# Ribosomal protein RPL5 (TGGT1_320050) in Toxoplasma gondii

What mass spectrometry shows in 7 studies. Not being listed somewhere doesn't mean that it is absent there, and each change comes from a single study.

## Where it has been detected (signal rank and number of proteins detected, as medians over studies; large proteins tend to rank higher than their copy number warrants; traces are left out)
tachyzoites — #81 of 4400 (3 studies, 77 to 280)
cultured cells — #99 of 2600 (1 study)

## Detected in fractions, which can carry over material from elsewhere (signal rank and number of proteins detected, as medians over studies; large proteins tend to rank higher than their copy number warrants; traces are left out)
tachyzoites, cytoskeleton — #50 of 980 (1 study)
tachyzoites, exosomes — #56 of 320 (1 study)
tachyzoites, ectosomes — #67 of 230 (1 study)

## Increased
cultured human cells; Toxoplasma gondii infection vs uninfected: quantified only in infected (n=6)